Crym – Ketimine reductase mu-crystallin in Mus musculus

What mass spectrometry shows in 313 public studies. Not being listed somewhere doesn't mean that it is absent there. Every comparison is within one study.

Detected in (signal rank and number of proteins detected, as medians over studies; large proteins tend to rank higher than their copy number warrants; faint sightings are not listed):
* hippocampal CA pyramidal cell layer: no. 81 of 3800 (1 study)
* hippocampal neurons: no. 130 of 7300 (2 studies, 120 to 150)
* neural retina: no. 120 of 6200 (2 studies, 72 to 180)
* cochlea: no. 62 of 1500 (1 study)
* hippocampus: no. 140 of 4100 (49 studies, middle half 99 to 180)
* hippocampal slice culture: no. 110 of 1800 (1 study)
* dentate gyrus granule cell layer: no. 170 of 3700 (1 study)
* circle of Willis: no. 210 of 4000 (1 study)
* corpus callosum: no. 240 of 5100 (2 studies, 220 to 260)
* nucleus accumbens: no. 140 of 1700 (4 studies, 38 to 220)
* striatum: no. 240 of 4700 (11 studies, middle half 150 to 330)
* late 2-cell embryo: no. 250 of 5200 (2 studies, 250 to 260)
* midbrain: no. 250 of 5100 (1 study)
* late 1-cell embryo: no. 260 of 5200 (2 studies)
* retina: no. 220 of 3100 (15 studies, middle half 170 to 340)
* prefrontal cortex: no. 320 of 5600 (4 studies, 180 to 390)
* cultured hippocampal neurons: no. 300 of 4400 (1 study)
* MII oocytes: no. 300 of 3800 (4 studies, 260 to 910)
* caudate putamen: no. 190 of 1500 (1 study)
* frontal cortex: no. 340 of 4200 (3 studies, 160 to 340)
* brain: no. 390 of 4400 (46 studies, middle half 250 to 560)
* medial prefrontal cortex: no. 310 of 2400 (1 study)
* 4-cell embryo: no. 270 of 1700 (4 studies, 210 to 810)
* 8-cell embryo: no. 280 of 1900 (4 studies, 210 to 880)
* thalamus: no. 520 of 5200 (2 studies, 300 to 740)
* morula: no. 380 of 2400 (4 studies, 310 to 750)
* cerebral cortex: no. 510 of 4400 (16 studies, middle half 410 to 620)
* metaphase II oocytes: no. 320 of 1600 (1 study)
* brain interstitial fluid: no. 180 of 510 (1 study)
* ventral mesencephalon: no. 320 of 1500 (1 study)
* neural progenitor cells: no. 400 of 2400 (1 study)
* oocytes and preimplantation embryos: no. 430 of 2600 (1 study)
* dentate gyrus: no. 520 of 3800 (2 studies, 230 to 820)
* forebrain excitatory neurons: no. 590 of 4700 (1 study)
* cortex: no. 460 of 2500 (5 studies, 160 to 660)
* germinal vesicle oocytes: no. 560 of 3800 (2 studies, 370 to 750)
* hypothalamus: no. 580 of 3900 (9 studies, middle half 430 to 890)
* astrocytes: no. 770 of 6800 (2 studies, 190 to 1300)
* medial forebrain bundle: no. 370 of 1500 (1 study)
* hippocampal graft (Homo sapiens with Mus musculus): no. 900 of 7600 (1 study)
* olfactory bulb: no. 680 of 3600 (3 studies, 280 to 1500)
* forebrain: no. 790 of 4700 (2 studies, 240 to 1300)
* ventral tegmental area: no. 710 of 3200 (1 study)
* embryo head: no. 1100 of 7400 (1 study)
* full-grown oocytes: no. 730 of 3200 (2 studies, 550 to 910)
* motor cortex: no. 600 of 2100 (1 study)
* 1-cell embryo: no. 640 of 2000 (2 studies, 330 to 940)
* 2-cell embryo: no. 610 of 1800 (2 studies, 330 to 900)
* seminal vesicle: no. 370 of 560 (1 study)
* oocytes: no. 730 of 2000 (5 studies, 610 to 920)
* brainstem: no. 1300 of 5000 (2 studies, 820 to 1800)
* mixed forebrain culture: no. 1200 of 3300 (1 study)
* blastocyst: no. 1400 of 4300 (4 studies, 890 to 2800)
* cortico-hippocampal neurons: no. 1400 of 3800 (1 study)
* cortical astrocytes: no. 1900 of 6500 (1 study)
* inhibitory forebrain neurons: no. 1500 of 3800 (1 study)
* cerebrospinal fluid: no. 1100 of 1900 (3 studies, 940 to 1200)
* primary neurons: no. 1800 of 5000 (2 studies, 480 to 3100)
* blood plasma: no. 1300 of 2400 (1 study)
* kidney tubules: no. 2100 of 6100 (2 studies, 1500 to 2700)
* cortical cultures (Mus musculus with Human alphaherpesvirus 1): no. 1700 of 4100 (1 study)
* cortical neurons: no. 1900 of 4800 (6 studies, 480 to 3700)
* mini-oocytes: no. 2200 of 6000 (1 study)
* Purkinje cells: no. 1400 of 2600 (1 study)
* dorsal root ganglion: no. 2700 of 8800 (2 studies, 2600 to 2700)
* kidney: no. 2200 of 5700 (17 studies, middle half 1600 to 2800)
* glomerulus: no. 2500 of 6300 (3 studies, 2000 to 4200)
* lung: no. 2700 of 6300 (11 studies, middle half 2300 to 3200)
* cortical cultures: no. 2300 of 4200 (1 study)
* skeletal muscle: no. 3000 of 6500 (3 studies, 2500 to 3200)
* C2C12 myotubes: no. 2300 of 3600 (1 study)
* gastrocnemius muscle: no. 2500 of 4300 (2 studies, 2000 to 3000)
* liver: no. 2800 of 5300 (15 studies, middle half 1800 to 3700)
* neocortex: no. 2800 of 5100 (1 study)
* visceral adipose tissue: no. 3100 of 6300 (2 studies, 2200 to 4000)
* quadriceps muscle: no. 2500 of 4000 (1 study)
* spinal cord: no. 3100 of 5400 (2 studies, 2300 to 3900)
* diaphragm: no. 3300 of 6100 (1 study)
* pancreatic islets: no. 3100 of 5500 (1 study)
* microglia: no. 3400 of 6200 (5 studies, 2700 to 4300)
* soleus muscle: no. 3000 of 4800 (1 study)
* embryonic cerebral cortex: no. 3500 of 6200 (2 studies, 2200 to 4800)
* gastruloids: no. 3300 of 5500 (1 study)
* kidney glomerulus: no. 4300 of 8800 (1 study)
* CGR8 cells: no. 3600 of 6000 (1 study)
* NSC-34 cells: no. 3900 of 6300 (1 study)
* testis: no. 4800 of 9600 (2 studies, 4300 to 5400)
* N9 microglia: no. 3900 of 6300 (1 study)
* brain endothelial cells: no. 4400 of 7200 (1 study)
* sciatic nerve: no. 4500 of 7200 (2 studies, 4100 to 4900)
* glomeruli: no. 5400 of 9700 (1 study)
* spleen: no. 5400 of 8600 (3 studies, 2800 to 5400)
* colon: no. 6100 of 8800 (1 study)

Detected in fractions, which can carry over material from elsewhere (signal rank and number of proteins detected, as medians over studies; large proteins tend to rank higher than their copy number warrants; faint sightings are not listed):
* hippocampus, cytosol: no. 64 of 7800 (1 study)
* hippocampus, soluble fraction: no. 52 of 1500 (1 study)
* cerebral cortex, cytosol: no. 150 of 8200 (1 study)
* hippocampus, FACS-sorted mossy fiber synaptosomes: no. 140 of 2400 (1 study)
* retina outer nuclear layer, outer nuclear layer: no. 220 of 3200 (1 study)
* cortical neuron soma, soma: no. 320 of 5800 (1 study)
* hippocampus, synaptosomes: no. 320 of 3900 (6 studies, 110 to 500)
* striatum synaptosomes, synaptosomes: no. 250 of 2500 (1 study)
* hippocampus, plaque penumbra 1: no. 100 of 360 (1 study)
* striatum, synaptosomes: no. 510 of 7800 (1 study)
* hippocampus, P2 membrane fraction: no. 310 of 2900 (1 study)
* hippocampus, plaque penumbra 2: no. 120 of 440 (1 study)
* cerebral cortex, synaptosomes: no. 490 of 6400 (2 studies, 470 to 520)
* striatum, crude synaptosomes: no. 200 of 830 (1 study)
* retina photoreceptor segments, photoreceptor segments: no. 420 of 3000 (1 study)
* brain, synaptoneurosomes: no. 510 of 4300 (1 study)
* brain, synaptic vesicles: no. 440 of 3100 (1 study)
* synaptosomes: no. 390 of 2300 (2 studies, 320 to 470)
* frontal cortex, synaptosomes: no. 450 of 3000 (1 study)
* cerebral cortex, synaptoneurosomes: no. 820 of 8600 (1 study)
* striatum, synaptic membranes: no. 480 of 2700 (2 studies, 410 to 550)
* brain, extracellular vesicles: no. 550 of 2900 (2 studies, 290 to 820)
* brain, mitochondria: no. 600 of 2700 (2 studies, 590 to 620)
* brain, synaptosomes: no. 510 of 1800 (1 study)
* brain, membranes: no. 580 of 2200 (2 studies, 240 to 930)
* cortical neuron neurites, neurites: no. 950 of 4500 (1 study)
* hippocampus, synaptic membranes: no. 800 of 2900 (1 study)
* retina, membranes: no. 980 of 4200 (1 study)
* astrocytes, culture medium: no. 960 of 3400 (1 study)
* inferior colliculus, synaptosome-enriched P2 fraction: no. 1200 of 4700 (1 study)
* brain microvessels, microvascular fragments: no. 2200 of 9100 (1 study)

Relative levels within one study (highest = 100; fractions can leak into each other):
* 8-cell embryo 100, metaphase II oocytes 96, 4-cell embryo 94, 1-cell embryo 88, down to blastocyst 20
* brain 100, kidney 11, liver 5
* 4-cell embryo 100, late 2-cell embryo 89, morula 79, late 1-cell embryo 77, down to blastocyst 24
* hippocampus 100, cerebral cortex 31, cerebellum 4
* brain 100, kidney 24, liver 18
* dorsal root ganglion 100, dorsal spinal cord 82, sciatic nerve 36
* hippocampus 100, striatum 48, septum 41, olfactory bulb 36, down to cerebellum 1

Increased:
* cochleae of male BALB/c mice vs cochleae of adult male BALB/c mice | neonatal vs normal-hearing adult | 47x (n=3)
* mouse embryonic fibroblasts and early iPSC colonies during reprogramming with Yamanaka factors | day 3 vs day 0 of reprogramming, wild-type | quantified only in WT day 3 (n=3)
* mouse embryonic stem cells (E14TG2a) differentiated towards epiblast-like cells | 72 h of epiblast-like cell induction vs untreated | quantified only in 72 h (n=4)
* mouse E14Tg2a embryonic stem cells | serum/LIF steady state vs 2iL ground state | quantified only in SL steady state (n=3)
* mouse E14Tg2a embryonic stem cells | 2iL to serum/LIF for 1 day vs 2iL | quantified only in SL day 1 (n=3)
* gastrocnemius muscle of adult male mice | COX10 knockout vs wild type | 2.8x (n=3)
* primary hepatocytes isolated from mouse liver, cultured | Lrrc58 siRNA A vs scramble siRNA | 1.9x (n=5)
* primary hepatocytes isolated from mouse liver, cultured | Lrrc58 siRNA B vs scramble siRNA | 1.3x (n=5)
* liver of mice | 2% cholesterol vs none, both Coasy ASO on CDAHFD | 3x (n=6)
* liver of male C57BL/6 mice | CCl4 vs olive oil control | 1.8x (n=3)
* liver of mice | liver-specific Lonp1 knockout vs wild type | 2.1x (n=3)
* acutely isolated (CD11b MACS) microglia from mice | Cln3Δex7/8 homozygous vs control, at 12 months of age | 2x (n=4)
* neocortex lysate of CD-1 mice | E15.5 vs E14 | 1.7x (n=3)
* neocortex lysate of CD-1 mice | P0 vs E17 | 2x (n=3)
* oocytes isolated from mouse ovaries | postnatal day 5 vs day 2 | 11x (n=6)
* oocytes isolated from mouse ovaries | postnatal day 10 vs day 5 | 3.9x (n=6)
* oocytes isolated from mouse ovaries | postnatal day 21 vs day 15 | 1.8x (n=6)
* neural retina of mice | AdipoR1 knockout vs wild type | 2.1x (n=6)
* retinas of adult C57BL/6J mice | Rho P23H/WT retinitis pigmentosa model vs wild type | 1.8x (n=8)
* retina of dark-reared C57BL/6J mice at about postnatal day 37 | rd10 retinal degeneration vs wild type, both dark-reared | 2.2x (n=4)
* retinas of young adult C57BL/6J mice raised in the dark until P28 then in cyclic light | rd10 retinal degeneration vs wild type | 2.4x (n=6)
* sciatic nerve of 4-week-old female mice | spared nerve injury vs sham surgery, 7 days after | 2.1x (n=6)
* sciatic nerve of 4-week-old female mice | spared nerve injury vs sham surgery, 14 days after | 2.2x (n=5)
* sciatic nerve of 12-week-old male mice | spared nerve injury vs sham surgery, 7 days after | 2x (n=6)
* sciatic nerve of 4-week-old male mice | spared nerve injury vs sham surgery, 7 days after | 2.5x (n=6)
* sciatic nerve of 4-week-old male mice | spared nerve injury vs sham surgery, 14 days after | 2.6x (n=6)

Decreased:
* secreted proteins in concentrated culture supernatant of mouse 9091 pancreatic cancer cells | trametinib plus nintedanib (7 days) vs untreated | 1.7x (n=3)
* blastocysts from C57BL/6J female x PWK/PhJ male mice, cultured in vitro from 8-cell embryos vs full-grown oocytes of C57BL/6J female mice | blastocyst vs full-grown oocyte | 4x (n=2)
* single pre-implantation mouse embryos | FOXO inhibitor vs none, both under mTOR inhibitor for 5 days | 1.8x (n=4)
* crude synaptic vesicle fraction from brains of mice | 3 months vs 1 month old, wild type | 2x (n=3)
* C2C12 mouse myotubes | sorafenib vs DMSO | quantified only in DMSO control (n=3)
* duodenum of adult MCPT5WT x ST2f/f littermate control mice | Hpb infection (day 14) vs naive, in control mice | 3.2x (n=4)
* duodenum of adult MCPT5Cre x ST2f/f mast cell ST2 conditional knockout mice | Hpb infection (day 14) vs naive, in mast cell ST2 cKO mice | 3.3x (n=4)
* mouse embryonic fibroblasts and early iPSC colonies during reprogramming with Yamanaka factors | CYLD-deficient vs wild-type, day 3 of reprogramming | 1.7x (n=3)
* mouse embryonic fibroblasts and early iPSC colonies during reprogramming with Yamanaka factors | CYLD-deficient vs wild-type, day 4 of reprogramming | 1.6x (n=3)
* forepaws of mice | RDEB vs wild type, 10 weeks old | 9.5x (n=3)
* mouse embryonic stem cell-derived gastruloids | 48 h vs 0 h | 3x (n=3)
* mouse embryonic stem cell-derived gastruloids | 72 h vs 0 h | 2.4x (n=3)
* mouse embryonic stem cell-derived gastruloids | 96 h vs 0 h | 5.7x (n=3)
* kidney of adult mice | unilateral ureteral obstruction vs sham operation | 4.3x (n=5)
* oocyte-like cells (mini-oocytes) induced in culture from mouse embryonic stem cells vs fully grown oocytes collected from ovaries of mice | 4F mini-oocytes (day 21) vs in vivo fully grown oocytes | 8.8x (n=3)
* oocyte-like cells (mini-oocytes) induced in culture from mouse embryonic stem cells vs fully grown oocytes collected from ovaries of mice | 8F mini-oocytes (day 21) vs in vivo fully grown oocytes | 3.7x (n=3)
* back skin of adult mice | imiquimod with vehicle gel vs vehicle gel only | 16x (n=6)
* striatum of mice | R6/2 vs non-carrier, both with astrocyte-targeted ZFP | 2.3x (n=3)
* subcutaneous white adipose tissue of male C57BL/6J mice | cold (5 °C) vs thermoneutral (30 °C), 3 weeks | 1.7x (n=5)

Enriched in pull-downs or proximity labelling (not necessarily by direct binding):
* streptavidin pull-downs of biotinylated proteins from brain of adult mice | Arl13b-TurboID vs wild type without TurboID | 6.2x (n=3)
* streptavidin pull-downs of biotinylated proteins from brain of adult mice | Nex-TurboID vs wild type without TurboID | 11x (n=3)
* anti-FLAG pull-downs from hippocampus of P150 mice | PSD95-FLAG pull-down vs no-FLAG control | quantified only in P150 hippocampus WT (n=3)

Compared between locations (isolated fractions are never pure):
* Mus musculus | brain capillary fraction vs whole brain lysate | 13x lower (n=4)
* Mus musculus | isolated brain endothelial cells vs full brain tissue | 110x lower (n=4)
* Mus musculus synaptic membranes | cerebellum vs hippocampus, males | 4.4x lower (n=4)
* Mus musculus | cerebellum vs frontal cortex | 29x lower (n=8)
* Mus musculus | cTECs vs mTECs | 2.7x lower (n=3)
* Mus musculus | dentate gyrus granule cells vs CA pyramidal cells | 1.7x lower (n=2)
* Mus musculus | hippocampus vs cerebral cortex | 3.4x higher (n=16)
* Mus musculus | kidney vs brain | 9.6x lower (n=2)
* Mus musculus | kidney vs brain | 4.3x lower (n=2)
* Mus musculus | liver vs brain | 22x lower (n=2)
* Mus musculus | liver vs brain | 5.7x lower (n=2)
* Mus musculus | outer nuclear layer vs photoreceptor segments, in control mice | 2x higher (n=6)